# D-erythrose-4-phosphate dehydrogenase (epd) in Escherichia coli

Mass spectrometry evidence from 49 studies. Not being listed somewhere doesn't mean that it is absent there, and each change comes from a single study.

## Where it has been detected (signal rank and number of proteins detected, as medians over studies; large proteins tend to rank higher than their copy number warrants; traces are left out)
- cultured cells (Escherichia coli with Escherichia virus T7)  #1000 of 2700 (1 study)
- cultured cells (Escherichia coli with Eggerthella lenta)  #820 of 1300 (1 study)
- biofilm  #1100 of 2400 (1 study)
- cultured cells (Escherichia coli with Piromyces finnis)  #910 of 1600 (1 study)
- cultured cells  #1000 of 2000 (41 studies, middle half 810 to 1100)
- cultured cells (Escherichia coli with Escherichia phage hildybeyeler)  #1500 of 2400 (1 study)

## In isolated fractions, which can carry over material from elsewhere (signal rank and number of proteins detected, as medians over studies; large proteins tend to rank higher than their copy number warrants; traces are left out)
- cultured cells, insoluble fraction  #240 of 1100 (1 study)

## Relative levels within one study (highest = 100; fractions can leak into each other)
- fractions of cultured cells: membrane vesicles, gradient fraction 8 100, membrane vesicles 97, membrane vesicles, gradient fraction 7 81, membrane vesicles, gradient fraction 10 77, down to membrane vesicles, gradient fraction 3 53

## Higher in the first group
- Escherichia coli K-12 MG1655 cells grown in Gutnick minimal medium and nitrogen-starved for 24 h | hfq deletion vs wild type | 1.8x (n=3)
- Escherichia coli K-12 MG1655 cultures | lon E240K suppressor vs rnpA49 parent, both at 40 C | 1.3x (n=2)
- Escherichia coli cells grown in M9 minimal medium | glucose plus casamino acids vs glucose only, strain LY177 | 1.9x (n=3)

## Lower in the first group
- Escherichia coli K-12 cells | editing-deficient IleRS vs wild-type IleRS, both with clpB deletion and valine added | 2.1x (n=4)
- Escherichia coli K-12 cells | editing-deficient IleRS vs wild-type IleRS, both with clpB deletion and norvaline added | 2x (n=4)
- Escherichia coli K-12 cells | valine added vs no addition, editing-deficient IleRS with clpB deletion | 2.4x (n=4)
- Escherichia coli K-12 cells | norvaline added vs no addition, editing-deficient IleRS with clpB deletion | 2.3x (n=4); this study has 2 more such comparisons
- uropathogenic Escherichia coli CFT073 cells grown in MOPS glucose minimal medium | aerobic vs anaerobic growth, wild type | 1.6x (n=3)
- Escherichia coli K-12 MG1655 cells grown in Gutnick minimal medium and nitrogen-starved for 24 h | sdsR deletion vs wild type | 1.6x (n=3)
- soluble fraction of E. coli delta metC cells grown in minimal medium to stationary phase | Resc4 expression vs natural metC expression | 1.6x (n=3)

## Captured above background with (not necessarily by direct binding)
- soluble lysate of Escherichia coli on Ni-NTA columns | Resc4 pull-down vs column without bait | quantified only in Resc4 bait (n=2)